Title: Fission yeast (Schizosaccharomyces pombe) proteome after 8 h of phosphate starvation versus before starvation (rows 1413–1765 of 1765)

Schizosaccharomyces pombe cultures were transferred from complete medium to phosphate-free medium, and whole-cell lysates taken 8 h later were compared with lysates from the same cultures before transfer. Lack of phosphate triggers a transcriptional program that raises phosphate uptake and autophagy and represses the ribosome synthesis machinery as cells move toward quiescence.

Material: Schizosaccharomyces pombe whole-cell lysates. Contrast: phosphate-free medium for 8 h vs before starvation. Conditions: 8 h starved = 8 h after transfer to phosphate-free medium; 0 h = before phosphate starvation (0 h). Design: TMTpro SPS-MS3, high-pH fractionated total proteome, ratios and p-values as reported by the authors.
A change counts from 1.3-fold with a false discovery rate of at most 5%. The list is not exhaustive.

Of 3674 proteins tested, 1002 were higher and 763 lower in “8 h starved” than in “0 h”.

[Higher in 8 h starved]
Uncharacterized protein PB1A10.13 (SPAPB1A10.13): 1.5x; Putative uridine kinase C227.14 (SPAC227.14): 1.5x; MAP kinase kinase kinase win1 (win1): 1.5x; Alpha-1,2-galactosyltransferase gmh3 (gmh3): 1.5x; Cytochrome B pre-mRNA-processing protein 6 (cbp6): 1.5x; Dilute domain-containing protein SPAC25B8.08 (SPAC25B8.08): 1.5x; Putative inorganic pyrophosphatase C3A12.02 (SPAC3A12.02): 1.5x; Ubiquitin carboxyl-terminal hydrolase 14 (ubp14): 1.5x; Ribonucleoside-diphosphate reductase small chain (suc22): 1.5x; Uncharacterized transporter PB1C11.03 (SPCPB1C11.03): 1.5x; Probable mitochondrial phosphate carrier protein (SPBC1703.13c): 1.5x; Mitochondrial genome maintenance protein mgm101 (mgm101): 1.5x; Actin-related protein 2/3 complex subunit 1 (arc1): 1.5x; Mitochondrial intermembrane space import and assembly protein 40 (mia40): 1.5x; NADH-ubiquinone oxidoreductase 51 kDa subunit homolog SPBC18E5.10, mitochondrial (SPBC18E5.10): 1.5x; Probable proteasome subunit beta type-2 (pup1): 1.5x; Protein hob1 (hob1): 1.5x; ATP-dependent 6-phosphofructokinase (pfk1): 1.5x.
Initiation-specific alpha-1,6-mannosyltransferase (och1): 1.5x; Uncharacterized FAD-binding protein C17H9.12c (SPAC17H9.12c): 1.5x; Ubiquitin-activating enzyme E1 1 (ptr3): 1.5x; Uncharacterized WD repeat-containing protein C343.17c (SPAC343.17c): 1.5x; eIF-2-alpha kinase GCN2 (gcn2): 1.5x; Probable sulfate permease C320.05 (SPCC320.05): 1.5x; Uncharacterized protein C922.04 (SPAC922.04): 1.5x; Transcriptional activator protein rdp1 (rdp1): 1.5x; Serine/threonine-protein kinase ppk30 (ppk30): 1.5x; Meiotically up-regulated gene 166 protein (mug166): 1.5x; Uncharacterized protein slp1 (SPBC3E7.09): 1.5x; Diacylglycerol O-acyltransferase 1 (dga1): 1.5x; Probable phospholipase C1020.13c (SPCC1020.13c): 1.5x; Serine/threonine-protein kinase hal4 (hal4): 1.5x; ADP-ribosylation factor-like protein alp41 (alp41): 1.5x; Elongation factor Ts, mitochondrial (tsf1): 1.5x; GTP-binding protein gtr2 (gtr2): 1.5x; UBX domain-containing protein 10 (ucp10): 1.5x.
Phosphoinositide 3-phosphatase (SPAC19A8.03): 1.5x; Glucose-insensitive transcription protein 7 (git7): 1.5x; Probable 6-phosphofructo-2-kinase PB17E12.14c (SPAPB17E12.14c): 1.4x; Hydrolase C26A3.11 (SPAC26A3.11): 1.4x; Transcriptional regulator prz1 (prz1): 1.4x; Ankyrin repeat-containing protein C105.02c (SPAC105.02c): 1.4x; Putative transcriptional regulatory protein C16G5.16 (SPBC16G5.16): 1.4x; GID complex subunit 7 (gid7): 1.4x; Putative GTPase-activating protein C1620.12c (SPCC1620.12c): 1.4x; Myosin type-2 heavy chain 1 (myo2): 1.4x; Ubiquinone biosynthesis protein coq11, mitochondrial (coq11): 1.4x; Protein mss51 (mss51): 1.4x; GRIP and coiled-coil domain-containing protein C27D7.02c (SPAC27D7.02c): 1.4x; Mitochondrial import protein 1 (mim1): 1.4x; Pyruvate kinase (pyk1): 1.4x; Serine/threonine-protein kinase oca2 (oca2): 1.4x; Uncharacterized protein C15A10.07 (SPAC15A10.07): 1.4x; Probable metal homeostasis protein bsd1 (bsd1): 1.4x.
Prohibitin-1 (phb1): 1.4x; V-type proton ATPase subunit D (vma8): 1.4x; Protein sey1 (sey1): 1.4x; Aspartate aminotransferase, mitochondrial (SPBC725.01): 1.4x; RNA polymerase II elongation factor ell1 (ell1): 1.4x; Exocyst complex component sec6 (sec6): 1.4x; GTPase activating protein Gyp51 (gyp51): 1.4x; Uncharacterized protein C19F5.03 (SPBC19F5.03): 1.4x; UDP-glucose 4-epimerase uge1 (uge1): 1.4x; Uncharacterized protein C11E3.14 (SPAC11E3.14): 1.4x; Enolase 1-1 (eno101): 1.4x; Protein yop1 (yop1): 1.4x; V-type proton ATPase subunit d (vma6): 1.4x; Uncharacterized transcriptional regulatory protein C1F7.11c (SPAC1F7.11c): 1.4x; Protein SYG1 homolog (SPCC1827.07c): 1.4x; ATP synthase subunit e, mitochondrial (tim11): 1.4x; Protein transport protein sec9 (sec9): 1.4x; OPA3-like protein (SPBC1703.11): 1.4x.
Aminopeptidase 1 (ape1): 1.4x; Protein csh3 (csh3): 1.4x; Probable 6-phosphogluconolactonase (SPCC16C4.10): 1.4x; Putative monoglyceride lipase (mgl1): 1.4x; Mitochondrial import receptor subunit tom7 (tom7): 1.4x; Cleavage and termination factor 1 (ctf1): 1.4x; Uncharacterized kinase mug58 (mug58): 1.4x; Protein kinase kin1 (kin1): 1.4x; Mitochondrial intermediate peptidase (oct1): 1.4x; Transaldolase (tal1): 1.4x; Cell differentiation protein rcd1 (rcd1): 1.4x; Vacuolar protein sorting-associated protein 26 (vps26): 1.4x; Protein pob1 (pob1): 1.4x; Triosephosphate isomerase (tpi1): 1.4x; UPF0588 membrane protein C20F10.02c (SPBC20F10.02c): 1.4x; Protein csx2 (csx2): 1.4x; Maintenance of telomere capping protein 1 (SPCC1322.09): 1.4x; Vacuolar protein sorting-associated protein vts1 (vts1): 1.4x.
Uncharacterized J domain-containing protein C63.03 (SPCC63.03): 1.4x; Protein sgm1 (sgm1): 1.4x; Target of rapamycin complex 1 subunit mip1 (mip1): 1.4x; MICOS complex subunit mic19 (mic19): 1.4x; Putative holocytochrome-c synthase (SPBC26H8.12): 1.4x; Probable choline-phosphate cytidylyltransferase (SPCC1827.02c): 1.4x; J-type co-chaperone jac1, mitochondrial (jac1): 1.4x; Translation initiation factor eIF2 assembly protein (cdc123): 1.4x; Glutathione hydrolase proenzyme 2 (ggt2): 1.4x; tRNA-dihydrouridine(20a/20b) synthase [NAD(P)+] (dus4): 1.4x; COPII coat assembly protein sec16 (sec16): 1.4x; Vacuolar protein sorting-associated protein vps5 (vps5): 1.4x; Phosducin-like protein C2A9.09 (SPBC2A9.09): 1.4x; PWWP domain-containing protein2 (pdp2): 1.4x; RanBD1 domain-containing protein C584.03c (SPCC584.03c): 1.4x; Serine/threonine-protein kinase nak1 (nak1): 1.4x; Uncharacterized protein new13 (new13): 1.4x; Protein sts5 (sts5): 1.4x.
Mitofissin (atg44): 1.4x; F-actin-capping protein subunit alpha (acp1): 1.4x; Uncharacterized GTP-binding protein P8A3.05 (SPAP8A3.05): 1.4x; SAGA complex subunit Spt8 (spt8): 1.4x; Alpha-1,3/1,6-mannosyltransferase alg2 (alg2): 1.4x; Cytoskeletal protein syp1 (syp1): 1.4x; Succinate dehydrogenase [ubiquinone] iron-sulfur subunit, mitochondrial (sdh2): 1.4x; Chitin synthase regulatory factor 2 (chr2): 1.4x; Probable ADP-ribosylation factor-binding protein C25H2.16c (SPBC25H2.16c): 1.4x; UDP-N-acetylglucosamine transferase subunit alg13 (alg13): 1.4x; Transcription factor atf1 (atf1): 1.4x; Golgi apparatus membrane protein tvp18 (tvp18): 1.4x; Transmembrane GTPase fzo1 (fzo1): 1.4x; V-type proton ATPase subunit a (vph1): 1.4x; Ell1-associated factor 1 (eaf1): 1.4x; Iron-sulfur clusters transporter atm1, mitochondrial (atm1): 1.4x; Hexokinase-1 (hxk1): 1.4x; Uncharacterized protein C1D4.02c (SPAC1D4.02c): 1.4x.
Ribosome-releasing factor 2, mitochondrial (mef2): 1.4x; Urease (ure1): 1.4x; Probable proteasome subunit beta type-7 (SPBC577.10): 1.4x; Damage-control phosphatase SPCC1393.13 (SPCC1393.13): 1.4x; Probable proteasome subunit alpha type-2 (pre8): 1.4x; ADP,ATP carrier protein (anc1): 1.4x; Frataxin homolog, mitochondrial (SPCC1183.03c): 1.4x; Large ribosomal subunit protein mL41 (mrpl27): 1.4x; Uncharacterized protein PB2B4.07 (SPAPB2B4.07): 1.4x; Lysine-specific histone demethylase 1 (lsd1): 1.4x; V-type proton ATPase subunit B (vma2): 1.4x; Dynamin-like GTPase msp1, mitochondrial (msp1): 1.4x; Microtubule protein alp7 (alp7): 1.4x; 1,3-beta-glucanosyltransferase gas5 (gas5): 1.4x; Uncharacterized protein C320.06 (SPCC320.06): 1.4x; Adenylyl cyclase-associated protein (cap1): 1.4x; Beige protein homolog 1 (lvs1): 1.4x; Exocyst complex component sec15 (sec15): 1.4x.
Heavy metal tolerance protein (hmt1): 1.4x; Uncharacterized protein PB7E8.02 (SPBPB7E8.02): 1.4x; Probable ubiquitin fusion degradation protein C12B10.01c (SPAC12B10.01c): 1.4x; Serine/threonine-protein kinase sck1 (sck1): 1.4x; Importin beta-like protein kap111 (kap111): 1.4x; Response regulator mcs4 (mcs4): 1.4x; Cohesin subunit psc3 (psc3): 1.4x; Dynein light chain Tctex-type (dlc1): 1.4x; Cell division control protein 15 (cdc15): 1.4x; Vacuolar morphogenesis protein 7 homolog (SPCC594.06c): 1.4x; Vesicle transport v-SNARE protein vti1 (vti1): 1.4x; Autophagy-related protein 9 (atg9): 1.4x; Uncharacterized protein C63.05 (SPCC63.05): 1.4x; Actin-related protein 2/3 complex subunit 4 (arc4): 1.4x; Vacuolar protein sorting-associated protein vps901 (vps901): 1.4x; Uncharacterized WD repeat-containing protein C9G1.05 (SPAC9G1.05): 1.4x; Glutathione synthetase large chain (gsa1): 1.4x; Uncharacterized deaminase C1683.02 (SPBC1683.02): 1.4x.
t-SNARE affecting a late Golgi compartment protein 1 (tlg1): 1.4x; Vacuolar membrane protein pep3 (pep3): 1.4x; Spindle pole body protein pcp1 (pcp1): 1.4x; Fimbrin (fim1): 1.4x; Double-strand break repair protein rad32 (rad32): 1.4x; mRNA stability protein mug134 (mug134): 1.4x; Cell division cycle protein 48 (cdc48): 1.4x; Fork head transcription factor 1 (fhl1): 1.4x; Deubiquitination-protection protein dph1 (dph1): 1.4x; GDP-Man:Man(3)GlcNAc(2)-PP-Dol alpha-1,2-mannosyltransferase (alg11): 1.4x; Cytochrome c oxidase subunit 4, mitochondrial (cox4): 1.4x; Vacuolar protein sorting-associated protein 3 (vps3): 1.4x; Rho guanine nucleotide exchange factor gef2 (gef2): 1.4x; Mitosis inducer protein kinase cdr2 (cdr2): 1.4x; Membrane-bound O-acyltransferase gup1 (gup1): 1.4x; Uncharacterized protein C26H5.07c (SPAC26H5.07c): 1.4x; Tuberous sclerosis 1 protein homolog (tsc1): 1.4x; Anaphase-promoting complex subunit 4 (cut20): 1.4x.
Probable histidinol-phosphatase (SPCC1672.01): 1.4x; Transmembrane 9 superfamily protein C1105.08 (SPBC1105.08): 1.4x; Probable proteasome subunit alpha type-5 (pup2): 1.4x; High-affinity glucose transporter ght2 (ght2): 1.4x; Splicing factor saf5 (saf5): 1.4x; Uncharacterized oxidoreductase C26H5.09c (SPAC26H5.09c): 1.4x; Cell division cycle-related protein res2/pct1 (res2): 1.3x; Endoplasmic reticulum junction formation protein lunapark (lnp1): 1.3x; Serine/threonine-protein kinase crk1 (crk1): 1.3x; Serine/threonine-protein phosphatase ppe1 (ppe1): 1.3x; Endoplasmic reticulum membrane protein 65 (SPBC13G1.05): 1.3x; Probable pyridoxamine 5'-phosphate oxidase (SPAC1093.02): 1.3x; Peroxisomal biogenesis factor 11 (pex11): 1.3x; ATPase histone chaperone abo1 (abo1): 1.3x; Glucose-6-phosphate 1-dehydrogenase (zwf1): 1.3x; Cleavage and polyadenylation factor complex subunit C74.02c (SPCC74.02c): 1.3x; Squalene synthase (erg9): 1.3x; Protein peg1 (peg1): 1.3x.
Inclusion body clearance protein IML2 (SPBC83.16c): 1.3x; Peptidase M20 domain-containing protein C757.05c (SPCC757.05c): 1.3x; Protein atp11, mitochondrial (atp11): 1.3x; Tip elongation protein 1 (tip1): 1.3x; Protein get1 (get1): 1.3x; Vacuolar protein sorting-associated protein 54 (vps54): 1.3x; V-type proton ATPase subunit c (vma3): 1.3x; Probable Rho-type GTPase-activating protein 3 (rga3): 1.3x; Adenosylhomocysteinase (pi047): 1.3x; Serine/threonine-protein kinase ppk6 (ppk6): 1.3x; Histone H2A-alpha (hta1): 1.3x; Kinetochore protein ndc80 (ndc80): 1.3x; Hexokinase-2 (hxk2): 1.3x; Extragenic suppressor of kinetochore protein 1 (ekc1): 1.3x; GRIP domain-containing protein C119.12 (SPBC119.12): 1.3x; Ypt/Rab-type GTPase ypt7 (ypt7): 1.3x; Intermembrane lipid transfer protein vps1301 (vps1301): 1.3x; Transgelin (stg1): 1.3x.
Chromatin modification-related protein png2 (png2): 1.3x; tRNA wybutosine-synthesizing protein 3 (tyw3): 1.3x; NAD(P)H-dependent FMN reductase C4B3.06c (SPCC4B3.06c): 1.3x; Uncharacterized WD repeat-containing protein C3H5.08c (SPAC3H5.08c): 1.3x; SNF1-like protein kinase ssp2 (ssp2): 1.3x; Amino-acid acetyltransferase, mitochondrial (arg6): 1.3x; CUB1 family protein C30C2.08 (SPAC30C2.08): 1.3x; Serine/threonine-protein kinase tor2 (tor2): 1.3x; N-acetyltransferase 9-like protein (SPBC577.03c): 1.3x; GTP-binding protein rho3 (rho3): 1.3x; GTP-binding protein ypt2 (ypt2): 1.3x; S-adenosylmethionine synthase (sam1): 1.3x; Probable 6-phosphofructo-2-kinase C222.13c (SPAC222.13c): 1.3x; Uncharacterized leucine-rich repeat-containing protein C926.06c (SPAC926.06c): 1.3x; Uncharacterized alpha-1,2-galactosyltransferase C1289.13c (SPBC1289.13c): 1.3x; Cell fusion protein cfr1 (cfr1): 1.3x; Probable methionine--tRNA ligase, mitochondrial (SPAC27E2.06c): 1.3x; Probable S-(hydroxymethyl)glutathione dehydrogenase 1 (SPBC1539.07c): 1.3x.
UBA domain-containing protein 7 (ucp7): 1.3x; Prohibitin-2 (phb2): 1.3x; ATP-dependent DNA helicase II subunit 1 (pku70): 1.3x; Septation protein imp2 (imp2): 1.3x; Uncharacterized AAA domain-containing protein C328.04 (SPAC328.04): 1.3x; Coenzyme Q-binding protein coq10, mitochondrial (coq10): 1.3x; Uncharacterized protein C211.03 (SPBC211.03c): 1.3x; Probable Rho-GTPase-activating protein 9 (rga9): 1.3x; RbAp48-related WD40 repeat-containing protein prw1 (prw1): 1.3x; Protein phosphatase 2C homolog C10F6.17c (SPAC10F6.17c): 1.3x; Autophagy-related protein 17 (atg17): 1.3x; Lipoyl synthase, mitochondrial (lip5): 1.3x; Clathrin light chain (clc1): 1.3x; Exocyst complex component sec5 (sec5): 1.3x; Serine/threonine-protein kinase sid1 (sid1): 1.3x; Probable argininosuccinate lyase (argx): 1.3x; Uncharacterized protein C1604.12 (SPBC1604.12): 1.3x; Uncharacterized protein C5H10.05c (SPAC5H10.05c): 1.3x.
Probable UTP--glucose-1-phosphate uridylyltransferase (SPCC794.10): 1.3x; G-patch domain-containing protein C1486.03 (SPAC1486.03c): 1.3x; Mitochondrial division protein 1 (mdv1): 1.3x; UBP9-binding protein bun107 (bun107): 1.3x; Eisosome protein sle1 (sle1): 1.3x; Casein kinase I homolog 1 (cki1): 1.3x; Tyrosine-protein phosphatase 1 (pyp1): 1.3x; Septin homolog spn3 (spn3): 1.3x; Probable ubiquitin carboxyl-terminal hydrolase 1 (uch1): 1.3x; Transcriptional regulatory protein dep1 (dep1): 1.3x; Diaminohydroxyphosphoribosylamino-pyrimidine deaminase (rib2): 1.3x; Cysteine synthase 2 (cys12): 1.3x; UPF0649 protein C1442.02 (SPCC1442.02): 1.3x; Cytochrome c (cyc1): 1.3x; V-type proton ATPase catalytic subunit A (vma1): 1.3x; Homeobox transcription factor phx1 (phx1): 1.3x; Large ribosomal subunit protein bL28m (mrpl24): 1.3x; Cofilin (cof1): 1.3x.
Peroxide stress-activated histidine kinase mak1 (mak1): 1.3x; Histone transcription regulator 3 homolog (hip3): 1.3x; Protein sat1 (sat1): 1.3x; Kinesin-like protein cut7 (cut7): 1.3x; Switch-activating protein 1 (sap1): 1.3x; Putative ribosomal recycling factor, mitochondrial (rrf1): 1.3x; ATP-dependent DNA helicase fml1 (fml1): 1.3x; Acyl-protein thioesterase 1 (SPAC8E11.04c): 1.3x; SWI/SNF and RSC complexes subunit arp42 (arp42): 1.3x; Thioredoxin-like protein 1 (txl1): 1.3x; Uncharacterized protein C1494.09c (SPCC1494.09c): 1.3x; Vesicle-associated membrane protein-associated protein scs2 (scs2): 1.3x; 6-phosphogluconate dehydrogenase, decarboxylating (SPBC660.16): 1.3x; MAP kinase kinase kinase wis4 (wis4): 1.3x; Probable ADP-ribosylation factor-binding protein C1F3.05 (SPAC1F3.05): 1.3x; ERO1-like protein 1 (ero11): 1.3x; Glutamyl-tRNA(Gln) amidotransferase subunit A, mitochondrial (SPBC646.03): 1.3x; Protein kinase gsk3 (gsk3): 1.3x.
Probable proteasome subunit beta type-1 (pre3): 1.3x; t-SNARE affecting a late Golgi compartment protein 2 (tlg2): 1.3x; Probable deoxyuridine 5'-triphosphate nucleotidohydrolase (SPAC644.05c): 1.3x; Myosin-1 (myo1): 1.3x; Probable proteasome subunit beta type-6 (pam1): 1.3x; Target of rapamycin complex 1 subunit tco89 (tco89): 1.3x; Protein sds23/moc1 (sds23): 1.3x; Uncharacterized protein C713.09 (SPBC713.09): 1.3x.

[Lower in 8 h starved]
Translation initiation factor eIF2B subunit alpha (gcn3): 1.3x; Uridylate kinase (SPCC1795.05c): 1.3x; DNA-directed RNA polymerase II subunit rpb4 (rpb4): 1.3x; Protein arginine N-methyltransferase 2 (rmt2): 1.3x; T-complex protein 1 subunit alpha (cct1): 1.3x; Adenylyltransferase and sulfurtransferase uba4 (uba4): 1.3x; Vigilin 1 (vgl1): 1.3x; CTP-dependent diacylglycerol kinase 1 (ptp4): 1.3x; Pre-mRNA-splicing factor srp1 (srp1): 1.3x; Armadillo repeat protein involved in nucleocytoplasmic transport Syo2 (syo2): 1.3x; Sulfate adenylyltransferase (sua1): 1.3x; Fe-S cluster assembly protein dre2 (dre2): 1.3x; BSD domain-containing protein C22A12.14c (SPAC22A12.14c): 1.3x; Pre-mRNA-splicing factor cwf2 (cwf2): 1.3x; Septin homolog spn7 (spn7): 1.3x; mRNA export factor elf1 (elf1): 1.3x; Helicase swr1 (swr1): 1.3x; Probable sulfite reductase [NADPH] flavoprotein component (SPCC584.01c): 1.3x; Monopolin complex subunit mde4 (mde4): 1.3x; Mitochondrial translation factor sls1 (sls1): 1.3x; Exosome complex exonuclease rrp6 (rrp6): 1.3x; Probable gamma-glutamyl phosphate reductase (pro1): 1.3x; Probable ribonuclease P protein subunit 3 (SPAC3A12.04c): 1.3x; Superoxide dismutase 1 copper chaperone (ccs1): 1.3x; Uncharacterized RNA-binding protein P16F5.06 (SPBP16F5.06): 1.3x.
Protein translation factor sui1 (sui1): 1.3x; Uncharacterized protein C1919.07 (SPCC1919.07): 1.3x; Staphylococcal nuclease domain-containing protein 1 (snd1): 1.3x; GTP cyclohydrolase 1 (SPAC17A5.13): 1.3x; Replication factor C subunit 1 (rfc1): 1.3x; Carbamoyl phosphate synthase arginine-specific large chain, mitochondrial (arg4): 1.3x; Signal recognition particle subunit SRP54 (srp54): 1.3x; Probable tRNA-splicing endonuclease subunit sen34 (sen34): 1.3x; Glutamate synthase [NADH] (glt1): 1.3x; Putative glycine--tRNA ligase (grs1): 1.3x; G2/mitotic-specific cyclin cdc13 (cdc13): 1.3x; Nucleolar complex-associated protein 3 (noc3): 1.3x; Putative ATP-dependent RNA helicase PB1A10.06c (SPAPB1A10.06c): 1.3x; Histidinol dehydrogenase (his2): 1.3x; Large ribosomal subunit protein uL3m (mrpl9): 1.3x; Cyclin pch1 (pch1): 1.3x; Phosphoribosylaminoimidazole carboxylase (ade6): 1.3x; ATP-dependent helicase upf1 (upf1): 1.3x; Thiamine repressible genes regulatory protein thi1 (thi1): 1.3x; tRNA endonuclease vms1 (vms1): 1.3x; Pre-mRNA-splicing factor cwf5 (cwf5): 1.3x; Putative RNA polymerase II subunit B1 CTD phosphatase rtr1 (SPAC23A1.16c): 1.3x; Copper-transporting ATPase ccc2 (ccc2): 1.3x; Peroxisomal ATPase pex6 (pex6): 1.3x; Probable ubiquitin carboxyl-terminal hydrolase 12 (ubp12): 1.3x.
Threonine synthase (thrc): 1.3x; Saccharopine dehydrogenase [NAD(+), L-lysine-forming] (lys3): 1.3x; Mitochondrial inner membrane protein oxa1-2 (oxa102): 1.3x; DNA-directed RNA polymerase III subunit rpc8 (rpc25): 1.3x; Iron-sensing transcriptional repressor (fep1): 1.3x; Tryptophan synthase (trp2): 1.3x; Cyclin-dependent kinase 1 (cdc2): 1.3x.